MMRN2 – multimerin 2, Equus caballus

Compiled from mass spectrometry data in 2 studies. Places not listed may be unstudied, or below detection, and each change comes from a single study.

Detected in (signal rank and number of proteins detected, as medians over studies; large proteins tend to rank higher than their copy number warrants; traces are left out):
- superficial digital flexor tendon; rank 1100 of 4600 (1 study)
- deep digital flexor tendon; rank 1100 of 3900 (1 study)
- common digital extensor tendon; rank 1300 of 3800 (1 study)
- left atrium; rank 1700 of 4500 (1 study)
- left ventricle; rank 1800 of 4500 (1 study)
- right atrium; rank 1900 of 4800 (1 study)
- right ventricle; rank 1900 of 4600 (1 study)